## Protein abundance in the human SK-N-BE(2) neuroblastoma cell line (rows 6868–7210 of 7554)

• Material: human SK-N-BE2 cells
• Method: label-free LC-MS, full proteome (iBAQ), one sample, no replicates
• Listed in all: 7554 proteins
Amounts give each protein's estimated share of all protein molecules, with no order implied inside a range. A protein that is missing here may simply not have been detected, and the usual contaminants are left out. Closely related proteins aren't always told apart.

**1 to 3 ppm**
• Putative POM121-like protein 1-like (A6NNC1)
• Alpha/beta hydrolase domain-containing protein 17A (ABHD17A)
• Actin, alpha skeletal muscle (ACTA1/ACTC1/ACTA2/…)
• DNA dC->dU-editing enzyme APOBEC-3F (APOBEC3F)
• Rho GTPase-activating protein 11A (ARHGAP11A)
• Ankyrin repeat and SOCS box protein 1 (ASB1)
• Beta-1,4-galactosyltransferase 2 (B4GALT2)
• BMP-2-inducible protein kinase (BMP2K)
• Uncharacterized protein C1orf159 (C1orf159)
• HLA class II histocompatibility antigen gamma chain (CD74)
• SLAM family member 5 (CD84)
• Cell division cycle 7-related protein kinase (CDC7)
• Sororin (CDCA5)
• CDK5 regulatory subunit-associated protein 2 (CDK5RAP2)
• DNA replication factor Cdt1 (CDT1)
• Claspin (CLSPN)
• Citramalyl-CoA lyase, mitochondrial (CLYBL)
• Carboxypeptidase M (CPM)
• Very large A-kinase anchor protein (CRYBG3)
• DnaJ homolog subfamily C member 16 (DNAJC16)
• Dedicator of cytokinesis protein 10 (DOCK10)
• Protein DOP1B (DOP1B)
• Cytoplasmic dynein 2 light intermediate chain 1 (DYNC2LI1)
• Neutrophil elastase (ELANE)
• Ephrin type-B receptor 2 (EPHB2)
• Plasma alpha-L-fucosidase (FUCA2)
• Fizzy-related protein homolog (FZR1)
• Polypeptide N-acetylgalactosaminyltransferase 12 (GALNT12)
• GATA zinc finger domain-containing protein 1 (GATAD1)
• GON-4-like protein (GON4L)
• G patch domain-containing protein 2-like (GPATCH2L)
• General transcription factor IIE subunit 1 (GTF2E1)
• HAUS augmin-like complex subunit 8 (HAUS8)
• Zinc finger protein Helios (IKZF2)
• Josephin-1 (JOSD1)
• Mitogen-activated protein kinase kinase kinase 11 (MAP3K11)
• DNA helicase MCM8 (MCM8)
• Matrix metalloproteinase-15 (MMP15)
• C-type mannose receptor 2 (MRC2)
• Mdm2-binding protein (MTBP)
• Methylenetetrahydrofolate reductase (NADPH) (MTHFR)
• Major vault protein (MVP)
• Protocadherin-17 (PCDH17)
• Protocadherin alpha-10 (PCDHA10)
• Choline-phosphate cytidylyltransferase B (PCYT1B)
• 3',5'-cyclic-AMP phosphodiesterase 4A (PDE4A)
• 3',5'-cyclic-AMP phosphodiesterase 4C (PDE4C)
• High affinity 3',5'-cyclic-AMP phosphodiesterase 7A (PDE7A)
• PHD finger protein 19 (PHF19)
• GPI alpha-1,2-mannosyltransferase 3 (PIGB)
• Pleckstrin homology domain-containing family M member 2 (PLEKHM2)
• DNA-directed DNA/RNA polymerase mu (POLM)
• tRNA pseudouridine synthase-like 1 (PUSL1)
• R3H domain-containing protein 2 (R3HDM2)
• Transcription factor RelB (RELB)
• N-acylglucosamine 2-epimerase (RENBP)
• E3 ubiquitin-protein ligase RNF168 (RNF168)
• E3 ubiquitin-protein ligase RNF169 (RNF169)
• Protein S100-A8 (S100A8)
• Protein Smaug homolog 1 (SAMD4A)
• Sentrin-specific protease 1 (SENP1)
• E3 ubiquitin-protein ligase SH3RF1 (SH3RF1)
• Mitochondrial nicotinamide adenine dinucleotide transporter SLC25A52 (SLC25A52/SLC25A51)
• TGF-beta-activated kinase 1 and MAP3K7-binding protein 3 (TAB3)
• TBC domain-containing protein kinase-like protein (TBCK)
• Transcription factor E3 (TFE3)
• Thrombospondin-1 (THBS1)
• Transmembrane protein 104 (TMEM104)
• E3 ubiquitin-protein ligase TRIM41 (TRIM41)
• Short transient receptor potential channel 4-associated protein (TRPC4AP)
• Histone demethylase UTY (UTY)
• Vacuolar ATPase assembly protein VMA22 (VMA22)
• Protein WWC2 (WWC2)
• Zinc finger and BTB domain-containing protein 40 (ZBTB40)
• Zinc finger protein 90 homolog (ZFP90)
• Zinc finger protein 3 (ZNF3)
• Zinc finger protein 655 (ZNF655)
• Zinc finger protein 668 (ZNF668)

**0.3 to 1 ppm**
• Lysophosphatidic acid phosphatase type 6 (ACP6)
• AF4/FMR2 family member 3 (AFF3)
• Ankyrin repeat domain-containing protein 10 (ANKRD10)
• Ankyrin repeat domain-containing protein 12 (ANKRD12)
• Ankyrin repeat domain-containing protein 35 (ANKRD35)
• Ankyrin repeat domain-containing protein 40 (ANKRD40)
• Aminopeptidase N (ANPEP)
• Amyloid protein-binding protein 2 (APPBP2)
• Rho GTPase-activating protein 21 (ARHGAP21)
• Rho GTPase-activating protein 22 (ARHGAP22)
• Rho GTPase-activating protein 25 (ARHGAP25)
• Rho GTPase-activating protein 27 (ARHGAP27)
• Rho GTPase-activating protein 39 (ARHGAP39)
• Rho GTPase-activating protein 8 (ARHGAP8)
• Armadillo repeat-containing X-linked protein 5 (ARMCX5)
• Single-strand DNA endonuclease ASTE1 (ASTE1)
• Astrotactin-2 (ASTN2)
• ATPase family AAA domain-containing protein 5 (ATAD5)
• Cyclic AMP-dependent transcription factor ATF-6 alpha (ATF6)
• Cyclic AMP-dependent transcription factor ATF-6 beta (ATF6B)
• Beclin 1-associated autophagy-related key regulator (ATG14)
• ATP synthase mitochondrial F1 complex assembly factor 2 (ATPAF2)
• Ataxin-7 (ATXN7)
• BAH and coiled-coil domain-containing protein 1 (BAHCC1)
• BRCA1-associated RING domain protein 1 (BARD1)
• Bridge-like lipid transfer protein family member 2 (BLTP2)
• Bone morphogenetic protein receptor type-2 (BMPR2)
• Protein bassoon (BSN)
• BTB/POZ domain-containing protein 8 (BTBD8)
• BTB/POZ domain-containing protein 9 (BTBD9)
• Voltage-dependent N-type calcium channel subunit alpha-1B (CACNA1B)
• Cell adhesion molecule 4 (CADM4)
• Calpain-15 (CAPN15)
• Coiled-coil domain-containing protein 14 (CCDC14)
• T-cell surface glycoprotein CD1e, membrane-associated (CD1E)
• CD82 antigen (CD82)
• Centromere-associated protein E (CENPE)
• Centrosomal protein of 120 kDa (CEP120)
• Centrosomal protein of 192 kDa (CEP192)
• Centrosomal protein of 290 kDa (CEP290)
• Centrosome-associated protein 350 (CEP350)
• Centrosomal protein of 76 kDa (CEP76)
• Centrosomal protein of 83 kDa (CEP83)
• CAP-Gly domain-containing linker protein 4 (CLIP4)
• Centlein (CNTLN)
• Centriolin (CNTRL)
• Cytoplasmic polyadenylation element-binding protein 3 (CPEB3)
• Protein cramped-like (CRAMP1)
• Cryptochrome-1 (CRY1)
• Beta/gamma crystallin domain-containing protein 1 (CRYBG1)
• CST complex subunit CTC1 (CTC1)
• CTD nuclear envelope phosphatase 1 (CTDNEP1)
• DDB1- and CUL4-associated factor 12 (DCAF12)
• DENN domain-containing protein 11 (DENND11)
• DEP domain-containing mTOR-interacting protein (DEPTOR)
• DNA fragmentation factor subunit beta (DFFB)
• Diacylglycerol kinase delta (DGKD)
• Disco-interacting protein 2 homolog C (DIP2C)
• Histone-lysine N-methyltransferase, H3 lysine-79 specific (DOT1L)
• Dystrobrevin beta (DTNB)
• Cytoplasmic dynein 2 heavy chain 1 (DYNC2H1)
• Cytoplasmic dynein 2 intermediate chain 1 (DYNC2I1)
• Endonuclease/exonuclease/phosphatase family domain-containing protein 1 (EEPD1)
• EF-hand calcium-binding domain-containing protein 14 (EFCAB14)
• EF-hand calcium-binding domain-containing protein 7 (EFCAB7)
• Eukaryotic translation initiation factor 2-alpha kinase 3 (EIF2AK3)
• EMILIN-2 (EMILIN2)
• Enkurin domain-containing protein 1 (ENKD1)
• Ecotropic viral integration site 5 protein homolog (EVI5)
• EVI5-like protein (EVI5L)
• Serine protease FAM111A (FAM111A)
• Fanconi anemia group A protein (FANCA)
• F-box only protein 31 (FBXO31)
• F-box only protein 42 (FBXO42)
• F-box only protein 46 (FBXO46)
• F-box only protein 5 (FBXO5)
• F-box only protein 9 (FBXO9)
• FYVE, RhoGEF and PH domain-containing protein 1 (FGD1)
• FH1/FH2 domain-containing protein 3 (FHOD3)
• Forkhead box protein N3 (FOXN3)
• FRAS1-related extracellular matrix protein 2 (FREM2)
• Fibroblast growth factor receptor substrate 2 (FRS2)
• FYVE and coiled-coil domain-containing protein 1 (FYCO1)
• Polypeptide N-acetylgalactosaminyltransferase 14 (GALNT14/GALNT16)
• Lysophospholipase D GDPD3 (GDPD3)
• Beta-galactosidase-1-like protein 2 (GLB1L2)
• GRB2-related adapter protein (GRAP)
• Glutamate receptor 4 (GRIA4)
• Host cell factor 2 (HCFC2)
• HEAT repeat-containing protein 5A (HEATR5A)
• Hexosaminidase D (HEXD)
• Homologous recombination OB-fold protein (HROB)
• INO80 complex subunit D (INO80D)
• Interferon regulatory factor 4 (IRF4)
• Insulin receptor substrate 1 (IRS1)
• Ubiquitin-like protein ISG15 (ISG15)
• T-cell immunomodulatory protein (ITFG1)
• Integrin alpha-3 (ITGA3)
• Integrin beta-3 (ITGB3)
• Inositol 1,4,5-trisphosphate receptor-interacting protein-like 1 (ITPRIPL1)
• Histone acetyltransferase KAT2B (KAT2B)
• BTB/POZ domain-containing protein KCTD18 (KCTD18)
• Lysine-specific demethylase 2A (KDM2A)
• Lysine-specific demethylase 5A (KDM5A)
• Protein TALPID3 (KIAA0586)
• Uncharacterized protein KIAA1671 (KIAA1671)
• Kinesin-like protein KIF18B (KIF18B)
• Kinesin-like protein KIF21B (KIF21B)
• Kinesin-like protein KIF7 (KIF7)
• Kelch-like protein 20 (KLHL20)
• Kelch-like protein 26 (KLHL26)
• Kelch-like protein 7 (KLHL7)
• Inactive histone-lysine N-methyltransferase 2E (KMT2E)
• Purine nucleoside phosphorylase LACC1 (LACC1)
• Ladinin-1 (LAD1)
• Leukocyte receptor cluster member 9 (LENG9)
• Galectin-8 (LGALS8)
• LIM/homeobox protein Lhx9 (LHX9)
• Lipoyl amidotransferase LIPT1, mitochondrial (LIPT1)
• Leucine-rich repeat-containing protein 1 (LRRC1)
• Latent-transforming growth factor beta-binding protein 3 (LTBP3)
• Lysosomal-trafficking regulator (LYST)
• MAP7 domain-containing protein 3 (MAP7D3)
• E3 ubiquitin-protein ligase MARCHF11 (MARCHF11)
• Microtubule-associated serine/threonine-protein kinase 3 (MAST3)
• Mediator of RNA polymerase II transcription subunit 6 (MED6)
• Protein MEMO1 (MEMO1)
• Maestro heat-like repeat-containing protein family member 1 (MROH1)
• Adenine DNA glycosylase (MUTYH)
• Unconventional myosin-Vc (MYO5C)
• Unconventional myosin-VI (MYO6)
• Arylamine N-acetyltransferase 1 (NAT1)
• Bifunctional heparan sulfate N-deacetylase/N-sulfotransferase 2 (NDST2)
• Neogenin (NEO1)
• Ninein (NIN)
• NIPA-like protein 3 (NIPAL3)
• Nuclear receptor-binding protein 2 (NRBP2)
• Osteopetrosis-associated transmembrane protein 1 (OSTM1)
• Transmembrane prolyl 4-hydroxylase (P4HTM)
• Phosphofurin acidic cluster sorting protein 2 (PACS2)
• Progestin and adipoQ receptor family member 4 (PAQR4)
• Protein mono-ADP-ribosyltransferase PARP4 (PARP4)
• Polycomb group RING finger protein 3 (PCGF3)
• 3',5'-cyclic-AMP phosphodiesterase 4D (PDE4D)
• PDZ domain-containing protein 4 (PDZD4)
• Protein-glucosylgalactosylhydroxylysine glucosidase (PGGHG)
• Phagosome assembly factor 1 (PHAF1)
• PHD finger protein 14 (PHF14)
• PHD finger protein 20 (PHF20)
• PHD and RING finger domain-containing protein 1 (PHRF1)
• E3 SUMO-protein ligase PIAS3 (PIAS3)
• Phosphatidylinositol 4,5-bisphosphate 3-kinase catalytic subunit delta isoform (PIK3CD)
• Phosphatidylinositol 3-kinase regulatory subunit gamma (PIK3R3)
• 1-phosphatidylinositol 4,5-bisphosphate phosphodiesterase delta-1 (PLCD1)
• Pleckstrin homology domain-containing family G member 2 (PLEKHG2)
• Phospholipid phosphatase-related protein type 3 (PLPPR3)
• DNA polymerase eta (POLH)
• Liprin-alpha-2 (PPFIA2)
• Protein phosphatase 1 regulatory subunit 37 (PPP1R37)
• Inactive tyrosine-protein kinase PRAG1 (PRAG1)
• 5'-AMP-activated protein kinase subunit gamma-2 (PRKAG2)
• Prostasin (PRSS8)
• Protein prune homolog 2 (PRUNE2)
• Prostaglandin E2 receptor EP3 subtype (PTGER3)
• Sulfhydryl oxidase 1 (QSOX1)
• Ras-related protein Rab-20 (RAB20)
• Ras-related protein Rab-27B (RAB27B)
• DNA repair and recombination protein RAD54-like (RAD54L)
• Retinoic acid-induced protein 1 (RAI1)
• Rap1 GTPase-activating protein 1 (RAP1GAP)
• Ras GTPase-activating protein nGAP (RASAL2)
• RB-associated KRAB zinc finger protein (RBAK)
• RNA-binding protein 41 (RBM41)
• RCC1 domain-containing protein 1 (RCCD1)
• Reversion-inducing cysteine-rich protein with Kazal motifs (RECK)
• E3 ubiquitin-protein ligase RFWD3 (RFWD3)
• DNA-binding protein RFX2 (RFX2)
• RanBP2-like and GRIP domain-containing protein 3 (RGPD3)
• Rhomboid domain-containing protein 2 (RHBDD2)
• RNA ligase 1 (RLIG1)
• Remodeling and spacing factor 1 (RSF1)
• Protein Smaug homolog 2 (SAMD4B)
• Protein strawberry notch homolog 2 (SBNO2)
• Semaphorin-3C (SEMA3C)
• Sentrin-specific protease 7 (SENP7)
• Serine incorporator 3 (SERINC3)
• Serpin B7 (SERPINB7)
• Sestrin-2 (SESN2)
• Histone-lysine N-methyltransferase SETD1B (SETD1B)
• Scm-like with four MBT domains protein 2 (SFMBT2)
• Sideroflexin-5 (SFXN5)
• Small G protein signaling modulator 3 (SGSM3)
• SH2B adapter protein 3 (SH2B3)
• SH3 domain-binding protein 5 (SH3BP5)
• Apoptosis regulatory protein Siva (SIVA1)
• SKA complex subunit 1 (SKA1)
• Ski oncogene (SKI)
• Organic cation/carnitine transporter 2 (SLC22A5)
• Solute carrier family 25 member 35 (SLC25A35)
• Long-chain fatty acid transport protein 1 (SLC27A1)
• Proton-coupled amino acid transporter 1 (SLC36A1)
• Zinc transporter ZIP6 (SLC39A6)
• Y+L amino acid transporter 2 (SLC7A6)
• Schlafen family member 11 (SLFN11)
• Slit homolog 1 protein (SLIT1)
• Acid sphingomyelinase-like phosphodiesterase 3b (SMPDL3B)
• E3 ubiquitin-protein ligase SMURF2 (SMURF2)
• Sterol regulatory element-binding protein 1 (SREBF1)
• Protein phosphatase Slingshot homolog 3 (SSH3)
• Transcriptional adapter 2-alpha (TADA2A)
• TATA box-binding protein-associated factor RNA polymerase I subunit D (TAF1D)
• Transport and Golgi organization protein 2 homolog (TANGO2)
• Tudor domain-containing protein 1 (TDRD1)
• Tectonin beta-propeller repeat-containing protein 2 (TECPR2)
• TRAF-interacting protein with FHA domain-containing protein A (TIFA)
• Toll-like receptor 2 (TLR2)
• Transmembrane protein 102 (TMEM102)
• DNA topoisomerase I, mitochondrial (TOP1MT)
• Torsin-1A (TOR1A)
• TOX high mobility group box family member 2 (TOX2)
• Tropomyosin beta chain (TPM2)
• Transcriptional-regulating factor 1 (TRERF1)
• Tripartite motif-containing protein 14 (TRIM14)
• Tripartite motif-containing protein 5 (TRIM5)
• E3 ubiquitin-protein ligase TRIM9 (TRIM9)
• tRNA (uracil-5-)-methyltransferase homolog B (TRMT2B)
• Transient receptor potential cation channel subfamily M member 7 (TRPM7)
• TSC22 domain family protein 3 (TSC22D3)
• Teashirt homolog 1 (TSHZ1)
• Non-receptor tyrosine-protein kinase TYK2 (TYK2)
• tRNA wybutosine-synthesizing protein 3 homolog (TYW3)
• Ubiquitin-like modifier-activating enzyme 7 (UBA7)
• Ubiquitin-associated and SH3 domain-containing protein B (UBASH3B)
• Ubiquitin-conjugating enzyme E2 Q2 (UBE2Q2)
• Serine/threonine-protein kinase ULK1 (ULK1)
• Ubiquitin carboxyl-terminal hydrolase 31 (USP31)
• Ubiquitin carboxyl-terminal hydrolase 42 (USP42)
• UV-stimulated scaffold protein A (UVSSA)
• Intermembrane lipid transfer protein VPS13D (VPS13D)
• WD repeat- and FYVE domain-containing protein 4 (WDFY4)
• WD repeat-containing protein 17 (WDR17)
• WD repeat-containing protein 35 (WDR35)
• WD repeat, SAM and U-box domain-containing protein 1 (WDSUB1)
• DNA repair protein XRCC3 (XRCC3)
• Zinc finger BED domain-containing protein 6 (ZBED6)
• Zinc finger and BTB domain-containing protein 17 (ZBTB17)
• Zinc finger and BTB domain-containing protein 2 (ZBTB2)
• Zinc finger and BTB domain-containing protein 39 (ZBTB39)
• Zinc finger CCCH domain-containing protein 3 (ZC3H3)
• Protein zer-1 homolog (ZER1)
• Zinc finger protein 37 homolog (ZFP37)
• Zinc finger protein ZFPM2 (ZFPM2)
• Zinc fingers and homeoboxes protein 2 (ZHX2)
• Zinc finger MYM-type protein 1 (ZMYM1)
• Zinc finger protein 184 (ZNF184)
• Zinc finger protein 276 (ZNF276)
• Zinc finger protein 414 (ZNF414)
• Zinc finger protein 48 (ZNF48)
• Zinc finger protein 512 (ZNF512)
• Zinc finger protein 526 (ZNF526)
• Zinc finger protein 581 (ZNF581)
• Zinc finger protein 740 (ZNF740)
• Zinc finger protein 770 (ZNF770)
• Zinc finger and SCAN domain-containing protein 18 (ZSCAN18)
• Zinc finger and SCAN domain-containing protein 29 (ZSCAN29)